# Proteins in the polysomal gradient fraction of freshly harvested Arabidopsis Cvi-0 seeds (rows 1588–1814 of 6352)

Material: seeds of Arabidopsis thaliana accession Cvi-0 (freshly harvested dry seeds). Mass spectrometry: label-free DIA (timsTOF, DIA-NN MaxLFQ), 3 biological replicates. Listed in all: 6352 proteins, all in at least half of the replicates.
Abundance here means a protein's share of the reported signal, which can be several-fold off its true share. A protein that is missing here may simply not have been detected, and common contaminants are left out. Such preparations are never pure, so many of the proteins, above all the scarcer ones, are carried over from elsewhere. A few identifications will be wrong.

Cytochrome P450 71B37 (CYP71B37): 79 ppm, annotated in: membrane; Ubiquitin-conjugating enzyme E2 variant 1C (UEV1C): 79 ppm; Malonate--CoA ligase (AAE13): 78 ppm, annotated in: cytoplasm and nucleus; Cleavage and polyadenylation specificity factor subunit 3-I (CPSF73-I): 78 ppm, annotated in: nucleus; HAT transposon superfamily (DL3551W): 78 ppm; Beta-hexosaminidase 3 (HEXO3): 78 ppm, annotated in: cell membrane; Classical AGP protein (At5g11680): 78 ppm; Furry (F13G24.260): 78 ppm; At4g12700 (AT4G12700.1): 78 ppm; Homoarginine-6-hydroxylase 2-ODD-C23.1 (2ODDC23.1): 78 ppm, annotated in: cytoplasm and cytosol; Katanin p80 WD40 repeat-containing subunit B1 homolog KTN80.2 (KTN80.2): 78 ppm, annotated in: cytoplasm and cytoskeleton; Internal alternative NAD(P)H-ubiquinone oxidoreductase A1, mitochondrial (NDA1): 77 ppm, annotated in: mitochondrion and peroxisome; Cytochrome b6-f complex iron-sulfur subunit, chloroplastic (petC): 77 ppm, annotated in: plastid and chloroplast; thiohydroximate-O-sulfate sulfate/sulfur-lyase (nitrile-forming) (F17A17.6): 77 ppm.
Lysophospholipid acyltransferase 1 (LPCAT1/LPCAT2): 77 ppm, annotated in: endoplasmic reticulum; Probable galactinol--sucrose galactosyltransferase 4 (RFS4): 77 ppm; 7-dehydrocholesterol reductase (DWF5): 77 ppm, annotated in: endoplasmic reticulum; ER membrane protein complex subunit 3 (At4g12590): 77 ppm; Large ribosomal subunit protein eL14z (RPL14A): 77 ppm; Hexokinase-like 1 protein (At1g47840): 77 ppm; AMP deaminase (AMPD): 77 ppm, annotated in: membrane and microsome membrane; S-adenosylmethionine synthase 3 (METK3): 77 ppm, annotated in: cytoplasm; Leucine-rich repeat (LRR) family protein (At3g17640): 77 ppm; 6-phosphogluconolactonase 3, chloroplastic (PGL3): 77 ppm, annotated in: plastid and chloroplast; Remorin (DBP): 77 ppm; Histone deacetylase 19 (HDA19): 77 ppm, annotated in: nucleus; Pre-mRNA-processing-splicing factor 8A (PRP8A): 77 ppm, annotated in: nucleus; Ribulose bisphosphate carboxylase small subunit 1B, chloroplastic (RBCS-1B): 77 ppm, seen in 2 of 3, annotated in: plastid and chloroplast.
Serine/threonine-protein kinase SRK2A (SRK2A/SRK2D/SRK2I/…): 77 ppm; Beta-adaptin-like protein B (BETAB-AD): 77 ppm, seen in 2 of 3, annotated in: Golgi and cytoplasmic vesicle; Phosphatidylinositol 3,4,5-trisphosphate 3-phosphatase and protein-tyrosine-phosphatase PTEN2A (PTEN2A): 76 ppm; Transducin family protein / WD-40 repeat family protein (SETH5): 76 ppm; ATP-citrate synthase alpha chain protein 2 (ACLA-2/ACLA-1): 76 ppm, annotated in: cytoplasm and cytosol; Delta-1-pyrroline-5-carboxylate synthase B (P5CSB): 76 ppm; ATP phosphoribosyltransferase 2, chloroplastic (HISN1B): 76 ppm, annotated in: plastid and chloroplast; Large ribosomal subunit protein bL19cy (At5g47190/At4g17560): 76 ppm, annotated in: plastid and chloroplast; Glucan endo-1,3-beta-glucosidase 7 (At4g34480): 76 ppm, annotated in: secreted and cell wall; Disease resistance protein-like (At5g23400): 76 ppm; Nuclear transport factor 2B (NTF2B): 76 ppm, seen in 2 of 3, annotated in: cytoplasm and nucleus; Protein transport protein SEC23 (ATSEC23F): 76 ppm; Protein KINASE OF THE OUTER CHLOROPLAST MEMBRANE 1 (KOC1): 76 ppm, annotated in: plastid and chloroplast; Protein IN CHLOROPLAST ATPASE BIOGENESIS, chloroplastic (PAB): 76 ppm, annotated in: plastid and chloroplast.
At1g61990/F8K4_18 (MTERF13): 75 ppm; Clathrin light chain 1 (At2g20760): 75 ppm, annotated in: cytoplasmic vesicle membrane and membrane; Alcohol dehydrogenase-like 1 (At1g22430): 75 ppm, annotated in: cytoplasm; AT3g27930/K24A2_2 (OM47): 75 ppm; ERAD-associated E3 ubiquitin-protein ligase HRD1B (HRD1B): 75 ppm, annotated in: endoplasmic reticulum; WD-40 repeat-containing protein MSI4 (MSI4): 75 ppm, annotated in: nucleus; Probable UDP-arabinopyranose mutase 4 (RGP4): 75 ppm, annotated in: cytoplasm and cytosol; Late embryogenesis abundant protein (LEA) family protein (At3g62580): 75 ppm; High mobility group B protein 1 (HMGB1): 75 ppm, annotated in: nucleus; Asparagine synthetase [glutamine-hydrolyzing] 2 (ASN2): 75 ppm; 26S proteasome non-ATPase regulatory subunit 2 homolog B (RPN1B): 75 ppm; Transmembrane emp24 domain-containing protein p24delta4 (CYB): 74 ppm, annotated in: endoplasmic reticulum and Golgi; RNA polymerase II degradation factor-like protein (DUF1296) (At1g29350): 74 ppm; Electron transfer flavoprotein subunit alpha, mitochondrial (ETFA): 74 ppm, annotated in: mitochondrion.
Derlin-2.2 (DER2.2): 74 ppm, annotated in: endoplasmic reticulum; MICOS complex subunit MIC60, mitochondrial (MIC60): 74 ppm, annotated in: mitochondrion; Imidazole glycerol phosphate synthase hisHF, chloroplastic (HISN4): 74 ppm, annotated in: plastid and chloroplast; Serpin-ZX (At1g47710): 74 ppm, seen in 2 of 3, annotated in: secreted and extracellular space; SNF1-related protein kinase catalytic subunit alpha KIN10 (KIN10): 74 ppm, annotated in: plastid and chloroplast; Oil body-associated protein 2B (OBAP2B): 74 ppm; Conserved oligomeric Golgi complex subunit 3 (COG3): 74 ppm, annotated in: Golgi; Probable Ufm1-specific protease (At3g48380): 74 ppm; RNA-binding KH domain-containing protein (At5g15270): 74 ppm; Annexin D2 (ANN2): 74 ppm, annotated in: cytoplasm and cytosol; Auxin-responsive GH3 family protein (At5g13360): 74 ppm; Chloroplastic ATP-dependent Clp protease proteolytic subunit 1 (clpP1): 73 ppm, seen in 2 of 3, annotated in: plastid and chloroplast; Splicing factor 3B subunit 6-like protein (At5g12190): 73 ppm, annotated in: nucleus; Adenylate kinase 4 (ADK1): 73 ppm, annotated in: cytoplasm.
Ubiquitin receptor RAD23d (RAD23D): 73 ppm, annotated in: nucleus and cytoplasm; Exocyst complex component EXO84B (EXO84B): 73 ppm, annotated in: cytoplasm and cytosol; Bifunctional aspartokinase/homoserine dehydrogenase 2, chloroplastic (AKHSDH2): 73 ppm, annotated in: plastid and chloroplast; ADP-glucose pyrophosphorylase family protein (KJC1): 73 ppm; GDSL esterase/lipase At1g71691 (At1g71691): 73 ppm, annotated in: secreted; Phytochrome E (PHYE): 73 ppm; Gamma-aminobutyrate transaminase POP2, mitochondrial (POP2): 73 ppm, annotated in: mitochondrion; Xanthine dehydrogenase 1 (XDH1): 73 ppm; Stearoyl-[acyl-carrier-protein] 9-desaturase 5, chloroplastic (S-ACP-DES5): 73 ppm, annotated in: plastid and chloroplast; Vacuolar protein sorting-associated protein 53 A (VPS53): 73 ppm, annotated in: cytoplasm and Golgi; Protein VACUOLELESS1 (VCL1): 73 ppm, annotated in: vacuole and prevacuolar compartment membrane; Acetylornithine deacetylase (At4g17830): 73 ppm; Polyadenylate-binding protein RBP45C (RBP45C): 73 ppm, annotated in: nucleus; Exocyst complex component SEC10a (SEC10a/SEC10b): 72 ppm, annotated in: cytoplasm and cytosol.
Probable plastid-lipid-associated protein 10, chloroplastic (PAP10): 72 ppm, annotated in: plastid and chloroplast; ARM repeat superfamily protein (At5g06120): 72 ppm; Probable alpha,alpha-trehalose-phosphate synthase [UDP-forming] 7 (TPS7): 72 ppm; Thioredoxin-like protein CITRX, chloroplastic (CITRX): 72 ppm, annotated in: plastid and chloroplast; WD repeat-containing protein VIP3 (VIP3): 72 ppm, annotated in: nucleus and cytoplasm; F28K20.6 protein (At1g31130): 72 ppm; Protein TOM THREE HOMOLOG 1 (THH1): 72 ppm, annotated in: vacuole; Beta-amylase 5 (BAM5): 72 ppm, annotated in: cytoplasm; UDP-glycosyltransferase 74F2 (UGT74F2): 72 ppm; F7O18.3 protein (At3g04560): 72 ppm, seen in 2 of 3; Protein ACCUMULATION AND REPLICATION OF CHLOROPLASTS 6, chloroplastic (ARC6): 72 ppm, annotated in: plastid and chloroplast; Aspartokinase 1, chloroplastic (AK1): 72 ppm, annotated in: plastid and chloroplast; Oxygen-evolving enhancer protein 2-1, chloroplastic (PSBP1): 72 ppm, annotated in: plastid and chloroplast; Proline--tRNA ligase, chloroplastic/mitochondrial (OVA6): 72 ppm, annotated in: plastid and chloroplast.
Vacuolar-sorting receptor 4 (VSR4): 72 ppm, annotated in: membrane and Golgi; Dihydrolipoyllysine-residue succinyltransferase component of 2-oxoglutarate dehydrogenase complex 2, mitochondrial (At4g26910/At5g55070): 72 ppm, annotated in: mitochondrion; RGG repeats nuclear RNA binding protein B (RGGB/RGGC): 72 ppm, annotated in: nucleus and cytoplasm; 14-3-3-like protein GF14 phi (GRF4): 71 ppm, annotated in: nucleus and cytoplasm; At1g19540 (At1g19540): 71 ppm; Chaperone protein dnaJ 2 (ATJ2/ATJ3): 71 ppm, annotated in: membrane; Glycolipid transfer protein 1 (GLTP1): 71 ppm, seen in 2 of 3; Sister chromatid cohesion protein PDS5 homolog C (PDS5C): 71 ppm, annotated in: nucleus; soluble epoxide hydrolase (At4g02340): 71 ppm; Probable N-acetyl-gamma-glutamyl-phosphate reductase, chloroplastic (At2g19940): 71 ppm, annotated in: plastid and chloroplast; Alba DNA/RNA-binding protein (ATALBA2): 71 ppm; Protein SHOOT GRAVITROPISM 6 (SGR6): 71 ppm, annotated in: vacuole; Phosphatidate cytidylyltransferase 2 (CDS2): 71 ppm, annotated in: membrane; Serine/threonine-protein phosphatase BSL1 (BSL1): 71 ppm, annotated in: nucleus.
Conserved oligomeric Golgi complex subunit 2 (COG2): 71 ppm, annotated in: Golgi; Glycerol-3-phosphate dehydrogenase [NAD(+)] 1, chloroplastic (DHAPRD): 71 ppm, annotated in: plastid and chloroplast; Serine/threonine-protein phosphatase BSL3 (BSL3/BSL2): 71 ppm, annotated in: nucleus; E3 ubiquitin-protein ligase (At3g19990): 70 ppm; Aquaporin NIP1-2 (NIP1-2): 70 ppm, seen in 2 of 3, annotated in: membrane; NADH-ubiquinone oxidoreductase chain 1 (ND1): 70 ppm, seen in 2 of 3, annotated in: mitochondrion; Calnexin homolog 2 (At5g07340): 70 ppm, annotated in: endoplasmic reticulum; Bifunctional protein FolD 4, chloroplastic (FOLD4): 70 ppm, annotated in: plastid and chloroplast; Damage-control phosphatase At2g17340 (At2g17340): 70 ppm; Diaminopimelate decarboxylase 1, chloroplastic (LYSA1/LYSA2): 70 ppm, annotated in: plastid and chloroplast; Translation initiation factor eIF2B subunit alpha (At1g72340): 70 ppm; High affinity nitrate transporter 2.7 (NRT2.7): 70 ppm, annotated in: vacuole; Protein IQ-DOMAIN 32 (IQD32): 70 ppm, annotated in: nucleus and cytoplasm; Eukaryotic translation initiation factor 4G (EIF4G): 70 ppm.
Cold shock protein 2 (CSP2): 70 ppm, annotated in: cytoplasm and nucleus; Hydroxymethylglutaryl-CoA lyase, mitochondrial (HMGCL): 70 ppm, seen in 2 of 3, annotated in: mitochondrion; Alpha/beta-Hydrolases superfamily protein (At5g18630): 70 ppm; PsbP domain-containing protein 1, chloroplastic (PPD1): 70 ppm, annotated in: plastid and chloroplast; Uncharacterized membrane protein At1g16860 (At1g16860): 70 ppm, annotated in: membrane; Methylesterase 10 (MES10): 70 ppm; Superoxide dismutase [Cu-Zn] 3 (CSD3): 69 ppm, annotated in: peroxisome; Alpha,alpha-trehalose-phosphate synthase [UDP-forming] 6 (TPS6): 69 ppm; Large ribosomal subunit protein uL2cz/uL2cy (rpl2-A): 69 ppm, annotated in: plastid and chloroplast; Probable lactoylglutathione lyase, chloroplastic (At1g67280): 69 ppm, annotated in: plastid and chloroplast; Replication factor C subunit 1 (RFC1): 69 ppm, annotated in: nucleus; Probable low-specificity L-threonine aldolase 2 (THA2): 69 ppm; Non-specific lipid-transfer protein 10 (LTP10): 69 ppm, seen in 2 of 3; 25.3 kDa vesicle transport protein SEC22-1 (SEC221): 69 ppm, annotated in: Golgi and endoplasmic reticulum.
Zinc finger CCCH domain-containing protein 21 (At2g20280): 69 ppm; Pyridine nucleotide-disulfide oxidoreductase domain-containing protein 2 (At5g49555): 69 ppm; TolB protein-like protein (At4g01870): 69 ppm; Proteasome subunit alpha type-7-A (PAD1): 69 ppm, annotated in: cytoplasm and nucleus; Peroxisome biogenesis protein 22 (PEX22): 69 ppm, annotated in: peroxisome; At1g17620/F11A6_23 (At1g17620): 69 ppm; E3 ubiquitin-protein ligase RNF170-like protein (DUF 1232) (At1g22510): 69 ppm; Probable inactive receptor kinase At3g02880 (At3g02880): 68 ppm, annotated in: membrane; Spliceosome-associated protein 130 A (SAP130A/SAP130B): 68 ppm, annotated in: nucleus; Transmembrane emp24 domain-containing protein p24delta7 (At1g14010): 68 ppm, annotated in: endoplasmic reticulum and Golgi; PHD finger protein ALFIN-LIKE 7 (AL7/AL6): 68 ppm, annotated in: nucleus; DnaJ protein P58IPK homolog (P58IPK): 68 ppm, annotated in: endoplasmic reticulum; Cytochrome c oxidase subunit 6a, mitochondrial (COX6A): 68 ppm, annotated in: mitochondrion; Heteroglycan glucosidase 1 (HGL1): 68 ppm.
CDP-diacylglycerol--glycerol-3-phosphate 3-phosphatidyltransferase 1, chloroplastic/mitochondrial (PGPS1): 68 ppm, seen in 2 of 3, annotated in: plastid and chloroplast; Porphobilinogen deaminase, chloroplastic (HEMC): 68 ppm, annotated in: plastid and chloroplast; Putative 4-hydroxy-4-methyl-2-oxoglutarate aldolase 1 (At3g02770): 68 ppm; Protein RER1B (RER1B): 68 ppm, annotated in: membrane; Probable zinc metalloprotease EGY2, chloroplastic (EGY2): 68 ppm, annotated in: plastid and chloroplast; Golgin candidate 6 (GC6): 68 ppm, annotated in: Golgi; Peroxiredoxin Q, chloroplastic (PRXQ): 68 ppm, annotated in: plastid and chloroplast; External alternative NAD(P)H-ubiquinone oxidoreductase B2, mitochondrial (NDB2): 68 ppm, annotated in: mitochondrion and peroxisome; Small ribosomal subunit protein uS14z/uS14y/uS14x (RPS29A): 68 ppm; Protein TIC 214 (TIC214): 68 ppm, annotated in: plastid and chloroplast; Cathepsin B-like protease 1 (CATHB1/CATHB2): 68 ppm; Flavonol 7-O-beta-glucosyltransferase UGT74F1 (UGT74F1/UGT74F2): 68 ppm; Tryptophan synthase beta chain 1, chloroplastic (TSB1/TSB2): 68 ppm, annotated in: plastid and chloroplast; At1g01170 (At1g01170): 68 ppm, seen in 2 of 3.
Ubiquinone biosynthesis protein COQ4 homolog, mitochondrial (At2g03690): 68 ppm, annotated in: mitochondrion; Coproporphyrinogen-III oxidase 1, chloroplastic (CPX1): 68 ppm, annotated in: plastid and chloroplast; Transcription regulator/ zinc ion binding protein (F1P2.160): 68 ppm; Phenylalanine--tRNA ligase alpha subunit, cytoplasmic (At4g39280): 68 ppm, annotated in: cytoplasm and cytosol; Nuclear pore complex protein NUP155 (NUP155): 68 ppm, annotated in: nucleus and nuclear pore complex; Protein disulfide isomerase-like 1-6 (PDIL1-6): 67 ppm, annotated in: endoplasmic reticulum; Monodehydroascorbate reductase, chloroplastic/mitochondrial (MDAR5): 67 ppm, annotated in: plastid and chloroplast; Carbamoyl phosphate synthase small chain, chloroplastic (CARA): 67 ppm, annotated in: plastid and chloroplast; At5g13560 (At5g13560): 67 ppm; Large ribosomal subunit protein eL27y (RPL27B): 67 ppm, seen in 2 of 3; Cytosolic Fe-S cluster assembly factor NBP35 (NBP35): 67 ppm, annotated in: cytoplasm; Alpha-L-fucosidase 1 (FUC1): 67 ppm, annotated in: secreted and extracellular space; Guanylate-binding family protein (GBPL3): 67 ppm; Cytochrome P450 monooxygenase-like protein (CYP76C7): 67 ppm.
Protein DJ-1 homolog D (DJ1D): 67 ppm; Probable fructokinase-1 (At2g31390): 67 ppm; Cytochrome P450 97B3, chloroplastic (CYP97B3): 67 ppm, annotated in: plastid and chloroplast; Acyl carrier protein 5, chloroplastic (ACP5): 67 ppm, annotated in: plastid and chloroplast; UDP-URONIC ACID TRANSPORTER 1 (UUAT1): 67 ppm, seen in 2 of 3, annotated in: Golgi; Alpha/beta-Hydrolases superfamily protein (At2g24280): 67 ppm; Probable pectin methyltransferase QUA2 (QUA2): 67 ppm, annotated in: Golgi; Dolichyl-diphosphooligosaccharide--protein glycosyltransferase subunit 1A (OST1A): 67 ppm, annotated in: endoplasmic reticulum; Ubiquitin-conjugating enzyme E2 variant 1A (UEV1A/UEV1C/UEV1D): 67 ppm, seen in 2 of 3; Calcium-binding EF-hand family protein (SCS): 67 ppm; Gamma carbonic anhydrase 1, mitochondrial (GAMMACA1): 67 ppm, annotated in: mitochondrion; Beta-glucosidase 11 (BGLU11): 67 ppm; UDP-sugar pyrophosphorylase (USP): 67 ppm; Exocyst subunit Exo70 family protein (EXO70D2): 67 ppm.
Protein S-acyltransferase 24 (PAT24): 67 ppm, annotated in: Golgi and cytoplasmic vesicle membrane; AmmeMemoRadiSam system protein B (At2g25280): 66 ppm; Pectin lyase-like superfamily protein (F9D16.290): 66 ppm; Photosystem II CP43 reaction center protein (psbC): 66 ppm, annotated in: plastid and chloroplast; Peroxisomal membrane protein 11C (PEX11C): 66 ppm, seen in 2 of 3, annotated in: peroxisome; Lipoamide acyltransferase component of branched-chain alpha-keto acid dehydrogenase complex, mitochondrial (BCE2): 66 ppm, annotated in: mitochondrion; Uncharacterized methyltransferase At2g41040, chloroplastic (At2g41040): 66 ppm, annotated in: plastid and chloroplast; Small ribosomal subunit protein uS17c (RPS17): 66 ppm, annotated in: plastid and chloroplast; Callose synthase 9 (CALS9): 66 ppm, annotated in: cell membrane; Protein C2-DOMAIN ABA-RELATED 7 (CAR7): 66 ppm, annotated in: cell membrane and nucleus; PsbP domain-containing protein 6, chloroplastic (PPD6): 66 ppm, annotated in: plastid and chloroplast; 6,7-dimethyl-8-ribityllumazine synthase, chloroplastic (At2g44050): 66 ppm, seen in 2 of 3, annotated in: plastid and chloroplast; RING-type E3 ubiquitin transferase (At1g68070): 66 ppm; Protein STRICTOSIDINE SYNTHASE-LIKE 2 (SSL2): 66 ppm, annotated in: vacuole.
Cytochrome P450 71B34 (CYP71B34): 66 ppm, annotated in: membrane; Ran-binding protein 1 homolog a (RANBP1A): 66 ppm, annotated in: nucleus and nuclear pore complex; Low-density receptor-like protein (MTG13.11): 66 ppm; Geranylgeranyl transferase type-2 subunit beta 1 (RGTB1): 65 ppm; At4g35750 (F8D20.260): 65 ppm; Plasma membrane fusion protein (At2g12400): 65 ppm; LIM domain-containing protein WLIM1 (WLIM1): 65 ppm, annotated in: cytoplasm and cytoskeleton; NAD(P)-linked oxidoreductase superfamily protein (At2g21250): 65 ppm, seen in 2 of 3; ABC transporter B family member 25, mitochondrial (ABCB25): 65 ppm, annotated in: mitochondrion; At5g61220 (MAF19.16): 65 ppm; Large ribosomal subunit protein uL6x (RPL9D): 65 ppm; AT5g24690/MXC17_8 (MXC17.8): 65 ppm; Small nuclear ribonucleoprotein SmD3b (SMD3B): 65 ppm, annotated in: cytoplasm and cytosol; Probable methyltransferase PMT26 (At5g64030): 65 ppm, annotated in: Golgi.
Transmembrane emp24 domain-containing protein p24delta3 (At1g09580): 65 ppm, annotated in: endoplasmic reticulum; Large ribosomal subunit protein uL29c (RPL29): 65 ppm, annotated in: plastid and chloroplast; Copper transport protein ATX1 (ATX1): 65 ppm, annotated in: cytoplasm and cytosol.